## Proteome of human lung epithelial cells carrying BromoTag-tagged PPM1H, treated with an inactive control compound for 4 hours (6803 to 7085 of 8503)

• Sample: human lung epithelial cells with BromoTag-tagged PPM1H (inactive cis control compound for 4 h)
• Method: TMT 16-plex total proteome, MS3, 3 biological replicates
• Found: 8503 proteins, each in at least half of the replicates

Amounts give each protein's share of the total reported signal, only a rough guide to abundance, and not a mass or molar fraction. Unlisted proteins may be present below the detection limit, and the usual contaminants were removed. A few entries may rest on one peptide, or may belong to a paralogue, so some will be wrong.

| Symbol | Protein name | Abundance (ppm) |
| --- | --- | --- |
| SMIM13 | Small integral membrane protein 13 | 3.8 |
| GMNN | Geminin | 3.8 |
| SYNM | Synemin | 3.8 |
| PDCD2 | Programmed cell death protein 2 | 3.8 |
| LXN | Latexin | 3.7 |
| JADE3 | Protein Jade-3 | 3.7 |
| EFNB1 | Ephrin-B1 | 3.7 |
| SOWAHC | Ankyrin repeat domain-containing protein SOWAHC | 3.7 |
| NPRL2 | GATOR1 complex protein NPRL2 | 3.7 |
| EVA1C | Protein eva-1 homolog C | 3.7 |
| MINDY4 | Probable ubiquitin carboxyl-terminal hydrolase MINDY-4 | 3.7 |
| SLC7A2 | Cationic amino acid transporter 2 | 3.7 |
| CDCA7 | Cell division cycle-associated protein 7 | 3.7 |
| ANKRD27 | Ankyrin repeat domain-containing protein 27 | 3.7 |
| AR | Androgen receptor | 3.7 |
| CKAP2L | Cytoskeleton-associated protein 2-like | 3.7 |
| ENTPD5 | Nucleoside diphosphate phosphatase ENTPD5 | 3.7 |
| AURKAIP1 | Small ribosomal subunit protein mS38 | 3.7 |
| ZNF511 | Zinc finger protein 511 | 3.7 |
| PPP3CC | Serine/threonine-protein phosphatase 2B catalytic subunit gamma isoform | 3.7 |
| POSTN | Periostin | 3.7 |
| CLDN3 | Claudin-3 | 3.7 |
| SLC25A26 | Mitochondrial S-adenosylmethionine carrier protein | 3.7 |
| HACD1 | Very-long-chain (3R)-3-hydroxyacyl-CoA dehydratase 1 | 3.7 |
| ATF2 | Cyclic AMP-dependent transcription factor ATF-2 | 3.7 |
| ZNF446 | Zinc finger protein 446 | 3.7 |
| KBTBD2 | Kelch repeat and BTB domain-containing protein 2 | 3.7 |
| SIK3 | Serine/threonine-protein kinase SIK3 | 3.7 |
| GNPTG | N-acetylglucosamine-1-phosphotransferase subunit gamma | 3.7 |
| PCNT | Pericentrin | 3.7 |
| ARSD | Arylsulfatase D | 3.7 |
| ANKRD11 | Ankyrin repeat domain-containing protein 11 | 3.7 |
| CCNL1 | Cyclin-L1 | 3.7 |
| ATP11B | Phospholipid-transporting ATPase IF | 3.7 |
| CFD | Complement factor D | 3.7 |
| GABARAPL1 | Gamma-aminobutyric acid receptor-associated protein-like 1 | 3.6 |
| RNASET2 | Ribonuclease T2 | 3.6 |
| SEC14L2 | SEC14-like protein 2 | 3.6 |
| FER | Tyrosine-protein kinase Fer | 3.6 |
| VPS13D | Intermembrane lipid transfer protein VPS13D | 3.6 |
| PHLDB3 | Pleckstrin homology-like domain family B member 3 | 3.6 |
| TBP | TATA-box-binding protein | 3.6 |
| ZFYVE21 | Zinc finger FYVE domain-containing protein 21 | 3.6 |
| TTPAL | Alpha-tocopherol transfer protein-like | 3.6 |
| COBL | Protein cordon-bleu | 3.6 |
| COA5 | Cytochrome c oxidase assembly factor 5 | 3.6 |
| VPS54 | Vacuolar protein sorting-associated protein 54 | 3.6 |
| IGSF8 | Immunoglobulin superfamily member 8 | 3.6 |
| B3GNT2 | N-acetyllactosaminide beta-1,3-N-acetylglucosaminyltransferase 2 | 3.6 |
| USF1 | Upstream stimulatory factor 1 | 3.6 |
| CEP76 | Centrosomal protein of 76 kDa | 3.6 |
| SYS1 | Protein SYS1 homolog | 3.6 |
| ENPP4 | Bis(5'-adenosyl)-triphosphatase ENPP4 | 3.6 |
| DGKQ | Diacylglycerol kinase theta | 3.6 |
| ENDOG | Endonuclease G, mitochondrial | 3.6 |
| RBFA | Putative ribosome-binding factor A, mitochondrial | 3.6 |
| HOMER1 | Homer protein homolog 1 | 3.6 |
| ABHD17B | Alpha/beta hydrolase domain-containing protein 17B | 3.6 |
| EDARADD | Ectodysplasin-A receptor-associated adapter protein | 3.6 |
| CHCHD10 | Coiled-coil-helix-coiled-coil-helix domain-containing protein 10, mitochondrial | 3.6 |
| DXO | Decapping and exoribonuclease protein | 3.6 |
| ANKRD39 | Ankyrin repeat domain-containing protein 39 | 3.6 |
| CABIN1 | Calcineurin-binding protein cabin-1 | 3.6 |
| C6orf120 | UPF0669 protein C6orf120 | 3.6 |
| DOCK6 | Dedicator of cytokinesis protein 6 | 3.6 |
| HHEX | Hematopoietically-expressed homeobox protein HHEX | 3.6 |
| ADAT1 | tRNA-specific adenosine deaminase 1 | 3.6 |
| HNF1A | Hepatocyte nuclear factor 1-alpha | 3.6 |
| TMEM115 | Transmembrane protein 115 | 3.6 |
| SCAPER | S phase cyclin A-associated protein in the endoplasmic reticulum | 3.6 |
| TMEM167B | Protein kish-B | 3.6 |
| BRCA1 | Breast cancer type 1 susceptibility protein | 3.6 |
| ALKBH4 | Alpha-ketoglutarate-dependent dioxygenase alkB homolog 4 | 3.6 |
| P4HA3 | Prolyl 4-hydroxylase subunit alpha-3 | 3.6 |
| SRD5A3 | Polyprenal reductase | 3.6 |
| SHB | SH2 domain-containing adapter protein B | 3.6 |
| SUDS3 | Sin3 histone deacetylase corepressor complex component SDS3 | 3.5 |
| PGAP2 | Acyltransferase PGAP2 | 3.5 |
| TEPSIN | AP-4 complex accessory subunit Tepsin | 3.5 |
| EIF4EBP2 | Eukaryotic translation initiation factor 4E-binding protein 2 | 3.5 |
| MAN2A2 | Alpha-mannosidase 2x | 3.5 |
| FBXL6 | F-box/LRR-repeat protein 6 | 3.5 |
| LAMB3 | Laminin subunit beta-3 | 3.5 |
| PSD3 | PH and SEC7 domain-containing protein 3 | 3.5 |
| IFI30 | Gamma-interferon-inducible lysosomal thiol reductase | 3.5 |
| TMEM94 | Transmembrane protein 94 | 3.5 |
| MLXIP | MLX-interacting protein | 3.5 |
| TFPT | TCF3 fusion partner | 3.5 |
| COL1A1 | Collagen alpha-1(I) chain | 3.5 |
| SSX2IP | Afadin- and alpha-actinin-binding protein | 3.5 |
| DUSP11 | RNA/RNP complex-1-interacting phosphatase | 3.5 |
| EIF4EBP1 | Eukaryotic translation initiation factor 4E-binding protein 1 | 3.5 |
| CENPU | Centromere protein U | 3.5 |
| PIKFYVE | 1-phosphatidylinositol 3-phosphate 5-kinase | 3.5 |
| CLK2 | Dual specificity protein kinase CLK2 | 3.5 |
| PIEZO1 | Piezo-type mechanosensitive ion channel component 1 | 3.5 |
| FHIP1B | FHF complex subunit HOOK-interacting protein 1B | 3.5 |
| PACS2 | Phosphofurin acidic cluster sorting protein 2 | 3.5 |
| SCNM1 | Sodium channel modifier 1 | 3.5 |
| MANBA | Beta-mannosidase | 3.5 |
| NHSL1 | NHS-like protein 1 | 3.5 |
| TCF3 | Transcription factor E2-alpha | 3.5 |
| LIN9 | Protein lin-9 homolog | 3.5 |
| PIGA | Phosphatidylinositol N-acetylglucosaminyltransferase subunit A | 3.5 |
| SLC5A3 | Sodium/myo-inositol cotransporter | 3.5 |
| RECQL4 | ATP-dependent DNA helicase Q4 | 3.5 |
| TUT4 | Terminal uridylyltransferase 4 | 3.4 |
| RXYLT1 | Ribitol-5-phosphate xylosyltransferase 1 | 3.4 |
| ZFHX3 | Zinc finger homeobox protein 3 | 3.4 |
| NPRL3 | GATOR1 complex protein NPRL3 | 3.4 |
| IDI2 | Isopentenyl-diphosphate delta-isomerase 2 | 3.4 |
| NDFIP2 | NEDD4 family-interacting protein 2 | 3.4 |
| PASK | PAS domain-containing serine/threonine-protein kinase | 3.4 |
| NCOA6 | Nuclear receptor coactivator 6 | 3.4 |
| CCND1 | G1/S-specific cyclin-D1 | 3.4 |
| DYNC2LI1 | Cytoplasmic dynein 2 light intermediate chain 1 | 3.4 |
| ZBED1 | E3 SUMO-protein ligase ZBED1 | 3.4 |
| PPP1R37 | Protein phosphatase 1 regulatory subunit 37 | 3.4 |
| PTPRG | Receptor-type tyrosine-protein phosphatase gamma | 3.4 |
| CNNM2 | Metal transporter CNNM2 | 3.4 |
| NUFIP1 | FMR1-interacting protein NUFIP1 | 3.4 |
| BRAF | Serine/threonine-protein kinase B-raf | 3.4 |
| GPX1 | Glutathione peroxidase 1 | 3.4 |
| MORC4 | MORC family CW-type zinc finger protein 4 | 3.4 |
| NRBP2 | Nuclear receptor-binding protein 2 | 3.4 |
| DSTYK | Dual serine/threonine and tyrosine protein kinase | 3.4 |
| CEP250 | Centrosome-associated protein CEP250 | 3.4 |
| ATAT1 | Alpha-tubulin N-acetyltransferase 1 | 3.4 |
| SEC11C | Signal peptidase complex catalytic subunit SEC11C | 3.4 |
| BANP | Protein BANP | 3.4 |
| CCNE1 | G1/S-specific cyclin-E1 | 3.4 |
| CAMKMT | Calmodulin-lysine N-methyltransferase | 3.4 |
| NOVA1 | RNA-binding protein Nova-1 | 3.4 |
| MTMR3 | Phosphatidylinositol-3,5-bisphosphate 3-phosphatase MTMR3 | 3.4 |
| MAU2 | MAU2 chromatid cohesion factor homolog | 3.4 |
| RAB15 | Ras-related protein Rab-15 | 3.4 |
| MAF1 | Repressor of RNA polymerase III transcription MAF1 homolog | 3.4 |
| GGNBP2 | Gametogenetin-binding protein 2 | 3.4 |
| DYNC2H1 | Cytoplasmic dynein 2 heavy chain 1 | 3.4 |
| SLC31A1 | High affinity copper uptake protein 1 | 3.4 |
| ANKRD10 | Ankyrin repeat domain-containing protein 10 | 3.4 |
| NR4A1 | Nuclear receptor subfamily 4immunitygroup A member 1 | 3.4 |
| RUNDC1 | RUN domain-containing protein 1 | 3.4 |
| TMEM161B | Transmembrane protein 161B | 3.4 |
| DPY30 | Protein dpy-30 homolog | 3.4 |
| SARM1 | NAD(+) hydrolase SARM1 | 3.3 |
| IFT52 | Intraflagellar transport protein 52 homolog | 3.3 |
| MCM9 | DNA helicase MCM9 | 3.3 |
| LIX1L | LIX1-like protein | 3.3 |
| ALG10 | Dol-P-Glc:Glc(2)Man(9)GlcNAc(2)-PP-Dol alpha-1,2-glucosyltransferase | 3.3 |
| UQCC4 | Ubiquinol-cytochrome c reductase complex assembly factor 4 | 3.3 |
| SH3PXD2A | SH3 and PX domain-containing protein 2A | 3.3 |
| BRWD1 | Bromodomain and WD repeat-containing protein 1 | 3.3 |
| MBNL2 | Muscleblind-like protein 2 | 3.3 |
| MMAA | Methylmalonic aciduria type A protein, mitochondrial | 3.3 |
| MED8 | Mediator of RNA polymerase II transcription subunit 8 | 3.3 |
| DNAJB2 | DnaJ homolog subfamily B member 2 | 3.3 |
| CDH2 | Cadherin-2 | 3.3 |
| FHIP2B | FHF complex subunit HOOK-interacting protein 2B | 3.3 |
| ISG15 | Ubiquitin-like protein ISG15 | 3.3 |
| MTRF1 | Peptide chain release factor 1, mitochondrial | 3.3 |
| MED7 | Mediator of RNA polymerase II transcription subunit 7 | 3.3 |
| SLC12A6 | Solute carrier family 12 member 6 | 3.3 |
| NHS | Actin remodeling regulator NHS | 3.3 |
| DUSP4 | Dual specificity protein phosphatase 4 | 3.3 |
| IFT80 | Intraflagellar transport protein 80 homolog | 3.3 |
| SLC39A1 | Zinc transporter ZIP1 | 3.3 |
| RBM41 | RNA-binding protein 41 | 3.3 |
| ASNSD1 | Asparagine synthetase domain-containing protein 1 | 3.3 |
| C15orf61 | Uncharacterized protein C15orf61 | 3.3 |
| TTC9 | Tetratricopeptide repeat protein 9A | 3.3 |
| SIN3B | Paired amphipathic helix protein Sin3b | 3.3 |
| ARL13B | ADP-ribosylation factor-like protein 13B | 3.3 |
| ILRUN | Protein ILRUN | 3.3 |
| CHTF8 | Chromosome transmission fidelity protein 8 homolog | 3.3 |
| NTAQ1 | Protein N-terminal glutamine amidohydrolase | 3.3 |
| CEP350 | Centrosome-associated protein 350 | 3.3 |
| SLC25A14 | Brain mitochondrial carrier protein 1 | 3.2 |
| FAM32A | Protein FAM32A | 3.2 |
| KCTD1 | BTB/POZ domain-containing protein KCTD1 | 3.2 |
| EEPD1 | Endonuclease/exonuclease/phosphatase family domain-containing protein 1 | 3.2 |
| DGCR8 | Microprocessor complex subunit DGCR8 | 3.2 |
| MRPL52 | Large ribosomal subunit protein mL52 | 3.2 |
| NEIL2 | Endonuclease 8-like 2 | 3.2 |
| EVA1A | Protein eva-1 homolog A | 3.2 |
| GTF3C6 | General transcription factor 3C polypeptide 6 | 3.2 |
| ID3 | DNA-binding protein inhibitor ID-3 | 3.2 |
| ABCC5 | ATP-binding cassette sub-family C member 5 | 3.2 |
| PGAP4 | GPI-N-acetylgalactosamine transferase PGAP4 | 3.2 |
| UBE3D | E3 ubiquitin-protein ligase E3D | 3.2 |
| IGLL5 | Immunoglobulin lambda-like polypeptide 5 | 3.2 |
| FOXP1 | Forkhead box protein P1 | 3.2 |
| FAM241B | Protein FAM241B | 3.2 |
| CLUAP1 | Clusterin-associated protein 1 | 3.2 |
| TCP11L2 | T-complex protein 11-like protein 2 | 3.2 |
| LMBRD2 | G-protein coupled receptor-associated protein LMBRD2 | 3.2 |
| ELOF1 | Transcription elongation factor 1 homolog | 3.2 |
| COL1A2 | Collagen alpha-2(I) chain | 3.2 |
| MTCL2 | Microtubule cross-linking factor 2 | 3.2 |
| PRKCZ | Protein kinase C zeta type | 3.2 |
| WDR47 | WD repeat-containing protein 47 | 3.2 |
| KANSL1 | KAT8 regulatory NSL complex subunit 1 | 3.2 |
| DCBLD1 | Discoidin, CUB and LCCL domain-containing protein 1 | 3.2 |
| HYKK | Hydroxylysine kinase | 3.2 |
| SMPD1 | Sphingomyelin phosphodiesterase | 3.2 |
| TSPAN7 | Tetraspanin-7 | 3.2 |
| NXT2 | NTF2-related export protein 2 | 3.2 |
| SUOX | Sulfite oxidase, mitochondrial | 3.2 |
| MISP3 | Uncharacterized protein MISP3 | 3.2 |
| PTK2B | Protein-tyrosine kinase 2-beta | 3.2 |
| SYNJ1 | Synaptojanin-1 | 3.2 |
| SKA2 | Spindle and kinetochore-associated protein 2 | 3.2 |
| TGFBR1 | TGF-beta receptor type-1 | 3.2 |
| PAN2 | PAN2-PAN3 deadenylation complex catalytic subunit PAN2 | 3.1 |
| BNIP3 | BCL2/adenovirus E1B 19 kDa protein-interacting protein 3 | 3.1 |
| SERGEF | Secretion-regulating guanine nucleotide exchange factor | 3.1 |
| UBN2 | Ubinuclein-2 | 3.1 |
| R3HCC1L | Coiled-coil domain-containing protein R3HCC1L | 3.1 |
| CPTP | Ceramide-1-phosphate transfer protein | 3.1 |
| RLIM | E3 ubiquitin-protein ligase RLIM | 3.1 |
| RELB | Transcription factor RelB | 3.1 |
| AGPAT4 | 1-acyl-sn-glycerol-3-phosphate acyltransferase delta | 3.1 |
| ZCCHC17 | Zinc finger CCHC domain-containing protein 17 | 3.1 |
| SENP5 | Sentrin-specific protease 5 | 3.1 |
| ABTB2 | Ankyrin repeat and BTB/POZ domain-containing protein 2 | 3.1 |
| MFSD8 | Major facilitator superfamily domain-containing protein 8 | 3.1 |
| ATXN7L3 | Ataxin-7-like protein 3 | 3.1 |
| ERBB3 | Receptor tyrosine-protein kinase erbB-3 | 3.1 |
| TXNRD3 | Thioredoxin reductase 3 | 3.1 |
| TBC1D14 | TBC1 domain family member 14 | 3.1 |
| RAB37 | Ras-related protein Rab-37 | 3.1 |
| CYLD | Ubiquitin carboxyl-terminal hydrolase CYLD | 3.1 |
| SAPCD2 | Suppressor APC domain-containing protein 2 | 3.1 |
| STX2 | Syntaxin-2 | 3.1 |
| PAGR1 | PAXIP1-associated glutamate-rich protein 1 | 3.1 |
| CDK3 | Cyclin-dependent kinase 3 | 3.1 |
| CEACAM1 | Cell adhesion molecule CEACAM1 | 3.1 |
| PYROXD1 | Pyridine nucleotide-disulfide oxidoreductase domain-containing protein 1 | 3.1 |
| KPNA7 | Importin subunit alpha-8 | 3.1 |
| ZSWIM8 | Zinc finger SWIM domain-containing protein 8 | 3.1 |
| GEN1 | Flap endonuclease GEN homolog 1 | 3.1 |
| TYK2 | Non-receptor tyrosine-protein kinase TYK2 | 3.1 |
| TMEM168 | Transmembrane protein 168 | 3.1 |
| LIAS | Lipoyl synthase, mitochondrial | 3.1 |
| PUS3 | tRNA pseudouridine(38/39) synthase | 3.1 |
| RYBP | RING1 and YY1-binding protein | 3.1 |
| MAD2L2 | Mitotic spindle assembly checkpoint protein MAD2B | 3.1 |
| USP6NL | USP6 N-terminal-like protein | 3.1 |
| JAG1 | Protein jagged-1 | 3 |
| CEP72 | Centrosomal protein of 72 kDa | 3 |
| TEX2 | Testis-expressed protein 2 | 3 |
| MFHAS1 | Malignant fibrous histiocytoma-amplified sequence 1 | 3 |
| PABIR1 | PPP2R1A-PPP2R2A-interacting phosphatase regulator 1 | 3 |
| CRY1 | Cryptochrome-1 | 3 |
| NPAS2 | Neuronal PAS domain-containing protein 2 | 3 |
| CSNK1G1 | Casein kinase I isoform gamma-1 | 3 |
| PDCD7 | Programmed cell death protein 7 | 3 |
| RC3H2 | Roquin-2 | 3 |
| IDNK | Probable gluconokinase | 3 |
| TICRR | Treslin | 3 |
| KLHL5 | Kelch-like protein 5 | 3 |
| TTC8 | Tetratricopeptide repeat protein 8 | 3 |
| DIP2C | Disco-interacting protein 2 homolog C | 3 |
| TRMT2B | tRNA (uracil-5-)-methyltransferase homolog B | 3 |
| RGL2 | Ral guanine nucleotide dissociation stimulator-like 2 | 3 |
| NACA4P | Putative nascent polypeptide-associated complex subunit alpha-like protein | 3 |
| SLC9A8 | Sodium/hydrogen exchanger 8 | 3 |
| BTBD10 | BTB/POZ domain-containing protein 10 | 3 |
| DGKZ | Diacylglycerol kinase zeta | 3 |
| CAPN15 | Calpain-15 | 3 |
| COBLL1 | Cordon-bleu protein-like 1 | 3 |
| DYNLT3 | Dynein light chain Tctex-type 3 | 3 |
| KCTD5 | BTB/POZ domain-containing protein KCTD5 | 3 |
| EBAG9 | Receptor-binding cancer antigen expressed on SiSo cells | 3 |
| SYNGR1 | Synaptogyrin-1 | 3 |
| PJA1 | E3 ubiquitin-protein ligase Praja-1 | 3 |
| TRAPPC10 | Trafficking protein particle complex subunit 10 | 3 |
| TUFT1 | Tuftelin | 3 |
| SKP2 | S-phase kinase-associated protein 2 | 3 |
| RAB11FIP2 | Rab11 family-interacting protein 2 | 3 |
| NDUFB2 | NADH dehydrogenase [ubiquinone] 1 beta subcomplex subunit 2, mitochondrial | 2.9 |
| RNF41 | E3 ubiquitin-protein ligase NRDP1 | 2.9 |
| STN1 | CST complex subunit STN1 | 2.9 |